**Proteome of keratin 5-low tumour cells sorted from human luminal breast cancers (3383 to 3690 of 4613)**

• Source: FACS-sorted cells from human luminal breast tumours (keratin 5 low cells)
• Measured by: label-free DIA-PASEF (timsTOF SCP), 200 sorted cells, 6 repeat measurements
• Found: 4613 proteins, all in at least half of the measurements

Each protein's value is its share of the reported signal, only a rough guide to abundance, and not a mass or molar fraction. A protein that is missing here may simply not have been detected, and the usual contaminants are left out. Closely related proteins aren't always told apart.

Rank	Gene name	Protein id	Protein name	Amount (ppm)	Seen in
3383	CHCHD7	Q9BUK0	Coiled-coil-helix-coiled-coil-helix domain-containing protein 7	25	6/6
3384	COQ8B	Q96D53	Atypical kinase COQ8B, mitochondrial	25	6/6
3385	TMEM214	Q6NUQ4	Transmembrane protein 214	25	6/6
3386	QRSL1	Q9H0R6	Glutamyl-tRNA(Gln) amidotransferase subunit A, mitochondrial	25	6/6
3387	TIMMDC1	Q9NPL8	Complex I assembly factor TIMMDC1, mitochondrial	25	6/6
3388	FCF1	Q9Y324	rRNA-processing protein FCF1 homolog	25	5/6
3389	MPI	P34949	Mannose-6-phosphate isomerase	25	6/6
3390	GNB4	Q9HAV0	Guanine nucleotide-binding protein subunit beta-4	25	6/6
3391	TAF5	Q15542	Transcription initiation factor TFIID subunit 5	25	6/6
3392	PHF2	O75151	Lysine-specific demethylase PHF2	25	6/6
3393	HGH1	Q9BTY7	Protein HGH1 homolog	25	6/6
3394	CENPB	P07199	Major centromere autoantigen B	25	6/6
3395	OSBPL5	Q9H0X9	Oxysterol-binding protein-related protein 5	25	6/6
3396	EP400	Q96L91	E1A-binding protein p400	25	6/6
3397	CASP3	P42574	Caspase-3	25	5/6
3398	CLPTM1L	Q96KA5	Lipid scramblase CLPTM1L	25	6/6
3399	NOSIP	Q9Y314	Nitric oxide synthase-interacting protein	25	6/6
3400	PPID	Q08752	Peptidyl-prolyl cis-trans isomerase D	25	6/6
3401	CETN2	P41208	Centrin-2	25	6/6
3402	TRIR	Q9BQ61	Telomerase RNA component interacting RNase	25	6/6
3403	ARSA	P15289	Arylsulfatase A	25	6/6
3404	ARAP1	Q96P48	Arf-GAP with Rho-GAP domain, ANK repeat and PH domain-containing protein 1	25	6/6
3405	UBE3A	Q05086	Ubiquitin-protein ligase E3A	24	6/6
3406	DPYSL3	Q14195	Dihydropyrimidinase-related protein 3	24	6/6
3407	SERPINC1	P01008	Antithrombin-III	24	6/6
3408	SCOC	Q9UIL1	Short coiled-coil protein	24	5/6
3409	UPF2	Q9HAU5	Regulator of nonsense transcripts 2	24	6/6
3410	RAB29	O14966	Ras-related protein Rab-7L1	24	6/6
3411	SEPTIN10	Q9P0V9	Septin-10	24	6/6
3412	XPNPEP1	Q9NQW7	Xaa-Pro aminopeptidase 1	24	6/6
3413	UTP11	Q9Y3A2	Probable U3 small nucleolar RNA-associated protein 11	24	6/6
3414	NOB1	Q9ULX3	RNA-binding protein NOB1	24	6/6
3415	METTL9	Q9H1A3	Protein-L-histidine N-pros-methyltransferase	24	6/6
3416	PTPN11	Q06124	Tyrosine-protein phosphatase non-receptor type 11	24	6/6
3417	SFSWAP	Q12872	Splicing factor, suppressor of white-apricot homolog	24	6/6
3418	ZYX	Q15942	Zyxin	24	6/6
3419	COG5	Q9UP83	Conserved oligomeric Golgi complex subunit 5	24	6/6
3420	VPS39	Q96JC1	Vam6/Vps39-like protein	24	6/6
3421	EXOC4	Q96A65	Exocyst complex component 4	24	6/6
3422	FAM241A	Q8N8J7	Uncharacterized protein FAM241A	24	6/6
3423	PRORP	O15091	Mitochondrial ribonuclease P catalytic subunit	24	6/6
3424	HSPB8	Q9UJY1	Heat shock protein beta-8	24	6/6
3425	GPR107	Q5VW38	Protein GPR107	24	6/6
3426	SEL1L	Q9UBV2	Protein sel-1 homolog 1	24	6/6
3427	BAZ2A	Q9UIF9	Bromodomain adjacent to zinc finger domain protein 2A	24	6/6
3428	NME6	O75414	Nucleoside diphosphate kinase 6	24	5/6
3429	PLEKHG3	A1L390	Pleckstrin homology domain-containing family G member 3	24	6/6
3430	TMEM186	Q96B77	Transmembrane protein 186	24	6/6
3431	NME1	P15531	Nucleoside diphosphate kinase A	24	6/6
3432	RARS2	Q5T160	Probable arginine--tRNA ligase, mitochondrial	24	6/6
3433	UQCC1	Q9NVA1	Ubiquinol-cytochrome c reductase complex assembly factor 1	24	6/6
3434	POLR3F	Q9H1D9	DNA-directed RNA polymerase III subunit RPC6	24	6/6
3435	MAN2C1	Q9NTJ4	Alpha-mannosidase 2C1	24	6/6
3436	POLG	P54098	DNA polymerase subunit gamma-1	24	6/6
3437	DDB2	Q92466	DNA damage-binding protein 2	24	6/6
3438	ARAF	P10398	Serine/threonine-protein kinase A-Raf	24	6/6
3439	NAPG	Q99747	Gamma-soluble NSF attachment protein	24	6/6
3440	MAN2B1	O00754	Lysosomal alpha-mannosidase	24	6/6
3441	PARP10	Q53GL7	Protein mono-ADP-ribosyltransferase PARP10	24	6/6
3442	AAGAB	Q6PD74	Alpha- and gamma-adaptin-binding protein p34	24	6/6
3443	FDPS	P14324	Farnesyl pyrophosphate synthase	24	6/6
3444	MED18	Q9BUE0	Mediator of RNA polymerase II transcription subunit 18	24	6/6
3445	MRTFB	Q9ULH7	Myocardin-related transcription factor B	24	6/6
3446	HSPA13	P48723	Heat shock 70 kDa protein 13	24	6/6
3447	DNAAF5	Q86Y56	Dynein axonemal assembly factor 5	24	6/6
3448	MAP7D1	Q3KQU3	MAP7 domain-containing protein 1	24	6/6
3449	PI4K2A	Q9BTU6	Phosphatidylinositol 4-kinase type 2-alpha	24	6/6
3450	DNTTIP1	Q9H147	Deoxynucleotidyltransferase terminal-interacting protein 1	24	6/6
3451	LGALS9	O00182	Galectin-9	24	6/6
3452	ZMYM2	Q9UBW7	Zinc finger MYM-type protein 2	24	6/6
3453	BRD3	Q15059	Bromodomain-containing protein 3	24	6/6
3454	FHIP2A	Q5W0V3	FHF complex subunit HOOK interacting protein 2A	24	6/6
3455	CHORDC1	Q9UHD1	Cysteine and histidine-rich domain-containing protein 1	24	6/6
3456	AGFG1	P52594	Arf-GAP domain and FG repeat-containing protein 1	24	6/6
3457	MBLAC2	Q68D91	Acyl-coenzyme A thioesterase MBLAC2	24	6/6
3458	TRAFD1	O14545	TRAF-type zinc finger domain-containing protein 1	24	6/6
3459	SWAP70	Q9UH65	Switch-associated protein 70	24	6/6
3460	UBE2Z	Q9H832	Ubiquitin-conjugating enzyme E2 Z	24	6/6
3461	CREBBP	Q92793	CREB-binding protein	24	6/6
3462	CTR9	Q6PD62	RNA polymerase-associated protein CTR9 homolog	24	6/6
3463	JCHAIN	P01591	Immunoglobulin J chain	24	6/6
3464	RPAP3	Q9H6T3	RNA polymerase II-associated protein 3	24	6/6
3465	NMD3	Q96D46	60S ribosomal export protein NMD3	24	6/6
3466	IFT140	Q96RY7	Intraflagellar transport protein 140 homolog	24	6/6
3467	AGPAT3	Q9NRZ7	1-acyl-sn-glycerol-3-phosphate acyltransferase gamma	23	6/6
3468	PCF11	O94913	Pre-mRNA cleavage complex 2 protein Pcf11	23	6/6
3469	SULT1A1	P50225	Sulfotransferase 1A1	23	6/6
3470	EPHB3	P54753	Ephrin type-B receptor 3	23	6/6
3471	GRAMD1A	Q96CP6	Protein Aster-A	23	6/6
3472	PPP2R2A	P63151	Serine/threonine-protein phosphatase 2A 55 kDa regulatory subunit B alpha isoform	23	6/6
3473	GTF2F2	P13984	General transcription factor IIF subunit 2	23	6/6
3474	OSBPL8	Q9BZF1	Oxysterol-binding protein-related protein 8	23	6/6
3475	POMGNT1	Q8WZA1	Protein O-linked-mannose beta-1,2-N-acetylglucosaminyltransferase 1	23	6/6
3476	AKT1	P31749	RAC-alpha serine/threonine-protein kinase	23	6/6
3477	CWC15	Q9P013	Spliceosome-associated protein CWC15 homolog	23	6/6
3478	PTPRF	P10586	Receptor-type tyrosine-protein phosphatase F	23	6/6
3479	CDCP1	Q9H5V8	CUB domain-containing protein 1	23	6/6
3480	PIBF1	Q8WXW3	Progesterone-induced-blocking factor 1	23	6/6
3481	FLYWCH2	Q96CP2	FLYWCH family member 2	23	6/6
3482	INTS11	Q5TA45	Integrator complex subunit 11	23	6/6
3483	SYAP1	Q96A49	Synapse-associated protein 1	23	6/6
3484	PLEKHA7	Q6IQ23	Pleckstrin homology domain-containing family A member 7	23	6/6
3485	HSPBP1	Q9NZL4	Hsp70-binding protein 1	23	6/6
3486	STK11IP	Q8N1F8	Serine/threonine-protein kinase 11-interacting protein	23	6/6
3487	SMG1	Q96Q15	Serine/threonine-protein kinase SMG1	23	5/6
3488	YEATS2	Q9ULM3	YEATS domain-containing protein 2	23	6/6
3489	GLE1	Q53GS7	mRNA export factor GLE1	23	6/6
3490	SRP19	P09132	Signal recognition particle 19 kDa protein	23	6/6
3491	RABEP2	Q9H5N1	Rab GTPase-binding effector protein 2	23	6/6
3492	FN3KRP	Q9HA64	Ketosamine-3-kinase	23	5/6
3493	ACTR1B	P42025	Beta-centractin	23	6/6
3494	XPOT	O43592	Exportin-T	23	6/6
3495	GLRX3	O76003	Glutaredoxin-3	23	6/6
3496	INTS6L	Q5JSJ4	Integrator complex subunit 6-like	23	6/6
3497	MTFMT	Q96DP5	Methionyl-tRNA formyltransferase, mitochondrial	23	6/6
3498	PNO1	Q9NRX1	RNA-binding protein PNO1	23	6/6
3499	PFKM	P08237	ATP-dependent 6-phosphofructokinase, muscle type	23	6/6
3500	PEPD	P12955	Xaa-Pro dipeptidase	23	6/6
3501	MAP2K7	O14733	Dual specificity mitogen-activated protein kinase kinase 7	23	6/6
3502	ORC5	O43913	Origin recognition complex subunit 5	23	4/6
3503	VPS51	Q9UID3	Vacuolar protein sorting-associated protein 51 homolog	23	6/6
3504	RTN3	O95197	Reticulon-3	23	6/6
3505	STX12	Q86Y82	Syntaxin-12	23	6/6
3506	FEN1	P39748	Flap endonuclease 1	23	6/6
3507	CDC42EP4	Q9H3Q1	Cdc42 effector protein 4	23	6/6
3508	RNF170	Q96K19	E3 ubiquitin-protein ligase RNF170	23	6/6
3509	ST14	Q9Y5Y6	Suppressor of tumorigenicity 14 protein	23	6/6
3510	IFT27	Q9BW83	Intraflagellar transport protein 27 homolog	23	6/6
3511	FAM3A	P98173	Protein FAM3A	23	6/6
3512	RABEP1	Q15276	Rab GTPase-binding effector protein 1	23	6/6
3513	DNAJC1	Q96KC8	DnaJ homolog subfamily C member 1	23	6/6
3514	DNAJB2	P25686	DnaJ homolog subfamily B member 2	23	6/6
3515	STAG1	Q8WVM7	Cohesin subunit SA-1	23	6/6
3516	CLN5	O75503	Bis(monoacylglycero)phosphate synthase CLN5	23	6/6
3517	CALD1	Q05682	Caldesmon	23	6/6
3518	VPS13A	Q96RL7	Intermembrane lipid transfer protein VPS13A	23	6/6
3519	TBC1D4	O60343	TBC1 domain family member 4	23	6/6
3520	MYCBP2	O75592	E3 ubiquitin-protein ligase MYCBP2	23	6/6
3521	CIAO3	Q9H6Q4	Cytosolic iron-sulfur assembly component 3	23	6/6
3522	GOLGA1	Q92805	Golgin subfamily A member 1	23	5/6
3523	MGAT1	P26572	Alpha-1,3-mannosyl-glycoprotein 2-beta-N-acetylglucosaminyltransferase	23	6/6
3524	INTS13	Q9NVM9	Integrator complex subunit 13	23	6/6
3525	ELOB	Q15370	Elongin-B	23	6/6
3526	CCDC93	Q567U6	Coiled-coil domain-containing protein 93	23	6/6
3527	SMAD4	Q13485	Mothers against decapentaplegic homolog 4	23	6/6
3528	AMFR	Q9UKV5	E3 ubiquitin-protein ligase AMFR	23	5/6
3529	QPCTL	Q9NXS2	Glutaminyl-peptide cyclotransferase-like protein	23	6/6
3530	YTHDF2	Q9Y5A9	YTH domain-containing family protein 2	23	6/6
3531	EIF4E2	O60573	Eukaryotic translation initiation factor 4E type 2	23	6/6
3532	INTS4	Q96HW7	Integrator complex subunit 4	23	6/6
3533	EXOG	Q9Y2C4	Nuclease EXOG, mitochondrial	23	6/6
3534	XRN1	Q8IZH2	5'-3' exoribonuclease 1	23	6/6
3535	WDFY1	Q8IWB7	WD repeat and FYVE domain-containing protein 1	23	6/6
3536	WDR81	Q562E7	WD repeat-containing protein 81	23	5/6
3537	WLS	Q5T9L3	Protein wntless homolog	23	6/6
3538	INTS14	Q96SY0	Integrator complex subunit 14	23	6/6
3539	PSMF1	Q92530	Proteasome inhibitor PI31 subunit	23	6/6
3540	ATPAF2	Q8N5M1	ATP synthase mitochondrial F1 complex assembly factor 2	23	6/6
3541	MLF2	Q15773	Myeloid leukemia factor 2	23	6/6
3542	PRKCI	P41743	Protein kinase C iota type	23	6/6
3543	RAB22A	Q9UL26	Ras-related protein Rab-22A	23	6/6
3544	MCM6	Q14566	DNA replication licensing factor MCM6	23	6/6
3545	PPP3CC	P48454	Serine/threonine-protein phosphatase 2B catalytic subunit gamma isoform	23	6/6
3546	PEX11G	Q96HA9	Peroxisomal membrane protein 11C	23	6/6
3547	ATL2	Q8NHH9	Atlastin-2	23	6/6
3548	PPFIBP1	Q86W92	Liprin-beta-1	22	6/6
3549	A2M	P01023	Alpha-2-macroglobulin	22	6/6
3550	RSL24D1	Q9UHA3	Probable ribosome biogenesis protein RLP24	22	6/6
3551	PRPSAP2	O60256	Phosphoribosyl pyrophosphate synthase-associated protein 2	22	6/6
3552	CAP2	P40123	Adenylyl cyclase-associated protein 2	22	6/6
3553	SLC1A4	P43007	Neutral amino acid transporter A	22	6/6
3554	NSFL1C	Q9UNZ2	NSFL1 cofactor p47	22	6/6
3555	FRK	P42685	Tyrosine-protein kinase FRK	22	5/6
3556	CDK9	P50750	Cyclin-dependent kinase 9	22	6/6
3557	VIRMA	Q69YN4	Protein virilizer homolog	22	6/6
3558	TBCB	Q99426	Tubulin-folding cofactor B	22	6/6
3559	MRPS21	P82921	Small ribosomal subunit protein bS21m	22	6/6
3560	MAN2A2	P49641	Alpha-mannosidase 2x	22	6/6
3561	SPOUT1	Q5T280	28S rRNA (uridine-N(3))-methyltransferase	22	6/6
3562	SLC4A7	Q9Y6M7	Sodium bicarbonate cotransporter 3	22	6/6
3563	GYG1	P46976	Glycogenin-1	22	6/6
3564	NUP42	O15504	Nucleoporin NUP42	22	6/6
3565	SELENOO	Q9BVL4	Protein adenylyltransferase SelO, mitochondrial	22	6/6
3566	BRCC3	P46736	Lys-63-specific deubiquitinase BRCC36	22	6/6
3567	ZDHHC13	Q8IUH4	Palmitoyltransferase ZDHHC13	22	6/6
3568	TSNAX	Q99598	Translin-associated protein X	22	6/6
3569	SPNS1	Q9H2V7	Protein spinster homolog 1	22	5/6
3570	EFHD2	Q96C19	EF-hand domain-containing protein D2	22	6/6
3571	RALGAPA2	Q2PPJ7	Ral GTPase-activating protein subunit alpha-2	22	5/6
3572	RPIA	P49247	Ribose-5-phosphate isomerase	22	6/6
3573	DPP9	Q86TI2	Dipeptidyl peptidase 9	22	6/6
3574	STX16	O14662	Syntaxin-16	22	6/6
3575	PIN4	Q9Y237	Peptidyl-prolyl cis-trans isomerase NIMA-interacting 4	22	6/6
3576	PHF3	Q92576	PHD finger protein 3	22	6/6
3577	GATD1	Q8NB37	Glutamine amidotransferase-like class 1 domain-containing protein 1	22	6/6
3578	PPWD1	Q96BP3	Peptidylprolyl isomerase domain and WD repeat-containing protein 1	22	6/6
3579	ORC2	Q13416	Origin recognition complex subunit 2	22	6/6
3580	AVL9	Q8NBF6	Late secretory pathway protein AVL9 homolog	22	6/6
3581	BBX	Q8WY36	HMG box transcription factor BBX	22	6/6
3582	CEMIP2	Q9UHN6	Cell surface hyaluronidase CEMIP2	22	6/6
3583	MED15	Q96RN5	Mediator of RNA polymerase II transcription subunit 15	22	6/6
3584	NMRAL1	Q9HBL8	NmrA-like family domain-containing protein 1	22	6/6
3585	SELENOT	P62341	Thioredoxin reductase-like selenoprotein T	22	6/6
3586	POGLUT1	Q8NBL1	Protein O-glucosyltransferase 1	22	6/6
3587	CNOT9	Q92600	CCR4-NOT transcription complex subunit 9	22	6/6
3588	FDX1	P10109	Adrenodoxin, mitochondrial	22	5/6
3589	ARG1	P05089	Arginase-1	22	4/6
3590	UBR1	Q8IWV7	E3 ubiquitin-protein ligase UBR1	22	6/6
3591	ZFC3H1	O60293	Zinc finger C3H1 domain-containing protein	22	6/6
3592	RAI14	Q9P0K7	Ankycorbin	22	6/6
3593	ATXN2	Q99700	Ataxin-2	22	6/6
3594	IRGQ	Q8WZA9	Immunity-related GTPase family Q protein	22	6/6
3595	GOSR2	O14653	Golgi SNAP receptor complex member 2	22	6/6
3596	PPP1CC	P36873	Serine/threonine-protein phosphatase PP1-gamma catalytic subunit	22	6/6
3597	CERS6	Q6ZMG9	Ceramide synthase 6	22	6/6
3598	EHD3	Q9NZN3	EH domain-containing protein 3	22	6/6
3599	CMC1	Q7Z7K0	COX assembly mitochondrial protein homolog	22	6/6
3600	CAPN7	Q9Y6W3	Calpain-7	22	6/6
3601	MEF2D	Q14814	Myocyte-specific enhancer factor 2D	22	6/6
3602	ARID2	Q68CP9	AT-rich interactive domain-containing protein 2	22	6/6
3603	TRIP11	Q15643	Thyroid receptor-interacting protein 11	22	6/6
3604	VPS16	Q9H269	Vacuolar protein sorting-associated protein 16 homolog	22	6/6
3605	RALBP1	Q15311	RalA-binding protein 1	22	6/6
3606	TAOK3	Q9H2K8	Serine/threonine-protein kinase TAO3	22	6/6
3607	CWC27	Q6UX04	Spliceosome-associated protein CWC27 homolog	22	6/6
3608	NTMT1	Q9BV86	N-terminal Xaa-Pro-Lys N-methyltransferase 1	21	6/6
3609	PIP4K2B	P78356	Phosphatidylinositol 5-phosphate 4-kinase type-2 beta	21	6/6
3610	SELENOS	Q9BQE4	Selenoprotein S	21	6/6
3611	USP34	Q70CQ2	Ubiquitin carboxyl-terminal hydrolase 34	21	6/6
3612	PYM1	Q9BRP8	Partner of Y14 and mago	21	6/6
3613	SPAG9	O60271	C-Jun-amino-terminal kinase-interacting protein 4	21	6/6
3614	PAK5	Q9P286	Serine/threonine-protein kinase PAK 5	21	5/6
3615	COX15	Q7KZN9	Heme A synthase COX15	21	5/6
3616	EIF2B3	Q9NR50	Translation initiation factor eIF2B subunit gamma	21	6/6
3617	NSUN5	Q96P11	28S rRNA (cytosine-C(5))-methyltransferase	21	6/6
3618	POLR3D	P05423	DNA-directed RNA polymerase III subunit RPC4	21	6/6
3619	SKP1	P63208	S-phase kinase-associated protein 1	21	6/6
3620	HMG20B	Q9P0W2	SWI/SNF-related matrix-associated actin-dependent regulator of chromatin subfamily E member 1-related	21	6/6
3621	TAB2	Q9NYJ8	TGF-beta-activated kinase 1 and MAP3K7-binding protein 2	21	6/6
3622	MAN1B1	Q9UKM7	Endoplasmic reticulum mannosyl-oligosaccharide 1,2-alpha-mannosidase	21	6/6
3623	ACOT8	O14734	Acyl-coenzyme A thioesterase 8	21	6/6
3624	MEAK7	Q6P9B6	MTOR-associated protein MEAK7	21	6/6
3625	BRD8	Q9H0E9	Bromodomain-containing protein 8	21	6/6
3626	KDM4B	O94953	Lysine-specific demethylase 4B	21	6/6
3627	NOM1	Q5C9Z4	Nucleolar MIF4G domain-containing protein 1	21	6/6
3628	KIAA1671	Q9BY89	Uncharacterized protein KIAA1671	21	6/6
3629	RANBP9	Q96S59	Ran-binding protein 9	21	6/6
3630	S100A13	Q99584	Protein S100-A13	21	6/6
3631	MOB4	Q9Y3A3	MOB-like protein phocein	21	5/6
3632	RDX	P35241	Radixin	21	6/6
3633	NOP53	Q9NZM5	Ribosome biogenesis protein NOP53	21	6/6
3634	UBXN7	O94888	UBX domain-containing protein 7	21	6/6
3635	YEATS4	O95619	YEATS domain-containing protein 4	21	6/6
3636	USP47	Q96K76	Ubiquitin carboxyl-terminal hydrolase 47	21	6/6
3637	DHX29	Q7Z478	ATP-dependent RNA helicase DHX29	21	6/6
3638	GSTM1	P09488	Glutathione S-transferase Mu 1	21	6/6
3639	ARHGEF7	Q14155	Rho guanine nucleotide exchange factor 7	21	6/6
3640	INPPL1	O15357	Phosphatidylinositol 3,4,5-trisphosphate 5-phosphatase 2	21	6/6
3641	OCRL	Q01968	Inositol polyphosphate 5-phosphatase OCRL	21	6/6
3642	TWF2	Q6IBS0	Twinfilin-2	21	6/6
3643	ELP1	O95163	Elongator complex protein 1	21	6/6
3644	LPGAT1	Q92604	Acyl-CoA:lysophosphatidylglycerol acyltransferase 1	21	6/6
3645	CRK	P46108	Adapter molecule crk	21	6/6
3646	USP15	Q9Y4E8	Ubiquitin carboxyl-terminal hydrolase 15	21	6/6
3647	ASCC2	Q9H1I8	Activating signal cointegrator 1 complex subunit 2	21	6/6
3648	CIAPIN1	Q6FI81	Anamorsin	21	6/6
3649	STRN3	Q13033	Striatin-3	21	6/6
3650	CUL1	Q13616	Cullin-1	21	6/6
3651	VPS26B	Q4G0F5	Vacuolar protein sorting-associated protein 26B	21	6/6
3652	DERPC	P0CG12	Decreased expression in renal and prostate cancer protein	21	6/6
3653	EIF3M	Q7L2H7	Eukaryotic translation initiation factor 3 subunit M	21	6/6
3654	UTP23	Q9BRU9	rRNA-processing protein UTP23 homolog	21	6/6
3655	TAF4	O00268	Transcription initiation factor TFIID subunit 4	21	6/6
3656	DOHH	Q9BU89	Deoxyhypusine hydroxylase	21	6/6
3657	DNAJC9	Q8WXX5	DnaJ homolog subfamily C member 9	21	6/6
3658	PTPRE	P23469	Receptor-type tyrosine-protein phosphatase epsilon	21	6/6
3659	ENTPD5	O75356	Nucleoside diphosphate phosphatase ENTPD5	21	6/6
3660	COG3	Q96JB2	Conserved oligomeric Golgi complex subunit 3	21	6/6
3661	DCAF11	Q8TEB1	DDB1- and CUL4-associated factor 11	21	6/6
3662	MTOR	P42345	Serine/threonine-protein kinase mTOR	21	6/6
3663	REXO4	Q9GZR2	RNA exonuclease 4	21	5/6
3664	MICAL1	Q8TDZ2	[F-actin]-monooxygenase MICAL1	21	4/6
3665	PDXK	O00764	Pyridoxal kinase	21	6/6
3666	CHMP6	Q96FZ7	Charged multivesicular body protein 6	21	6/6
3667	PNPLA8	Q9NP80	Calcium-independent phospholipase A2-gamma	21	6/6
3668	TRIOBP	Q9H2D6	TRIO and F-actin-binding protein	21	6/6
3669	PIGG	Q5H8A4	GPI ethanolamine phosphate transferase 2, catalytic subunit	21	6/6
3670	ALG11	Q2TAA5	GDP-Man:Man(3)GlcNAc(2)-PP-Dol alpha-1,2-mannosyltransferase	21	6/6
3671	SBDS	Q9Y3A5	Ribosome maturation protein SBDS	21	5/6
3672	PAIP1	Q9H074	Polyadenylate-binding protein-interacting protein 1	21	6/6
3673	EXOC6	Q8TAG9	Exocyst complex component 6	21	6/6
3674	ACBD5	Q5T8D3	Acyl-CoA-binding domain-containing protein 5	21	6/6
3675	EML3	Q32P44	Echinoderm microtubule-associated protein-like 3	21	6/6
3676	RAB12	Q6IQ22	Ras-related protein Rab-12	21	5/6
3677	MARK2	Q7KZI7	Serine/threonine-protein kinase MARK2	20	6/6
3678	DHX40	Q8IX18	Probable ATP-dependent RNA helicase DHX40	20	6/6
3679	GORASP2	Q9H8Y8	Golgi reassembly-stacking protein 2	20	6/6
3680	MPZL1	O95297	Myelin protein zero-like protein 1	20	6/6
3681	SLC25A29	Q8N8R3	Mitochondrial basic amino acids transporter	20	6/6
3682	APPL1	Q9UKG1	DCC-interacting protein 13-alpha	20	6/6
3683	CXADR	P78310	Coxsackievirus and adenovirus receptor	20	6/6
3684	CHMP2B	Q9UQN3	Charged multivesicular body protein 2b	20	6/6
3685	LRSAM1	Q6UWE0	E3 ubiquitin-protein ligase LRSAM1	20	6/6
3686	POLR2G	P62487	DNA-directed RNA polymerase II subunit RPB7	20	6/6
3687	CTDP1	Q9Y5B0	RNA polymerase II subunit A C-terminal domain phosphatase	20	6/6
3688	TXLNG	Q9NUQ3	Gamma-taxilin	20	5/6
3689	DNAJC30	Q96LL9	DnaJ homolog subfamily C member 30, mitochondrial	20	6/6
3690	METTL15	A6NJ78	12S rRNA N(4)-cytidine methyltransferase METTL15	20	6/6